Drosophila melanogaster CG7601 (Dehydrogenase/reductase SDR family protein 7-like)

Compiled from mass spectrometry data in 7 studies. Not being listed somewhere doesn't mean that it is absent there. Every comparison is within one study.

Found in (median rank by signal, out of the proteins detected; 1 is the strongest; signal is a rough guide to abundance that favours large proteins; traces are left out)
- S2R+ cells — no. 1500 of 4200 (1 study)
- head — no. 1900 of 5300 (3 studies, 1900 to 3000)

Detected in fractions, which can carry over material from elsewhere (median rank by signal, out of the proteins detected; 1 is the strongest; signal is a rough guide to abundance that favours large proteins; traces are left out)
- S2 cells, lipid droplets — no. 160 of 4100 (1 study)
- L2-4 cells, soluble nuclear extract — no. 970 of 3800 (1 study)

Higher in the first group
- fat body of third instar Drosophila melanogaster larvae; POLγ exonuclease-deficient mtDNA mutator vs tamas wild-type control: 2.7-fold (n=4)
- whole third instar Drosophila melanogaster larvae; heterozygous dilp1 mutation vs mtDNA mutator alone: 1.6-fold (n=4)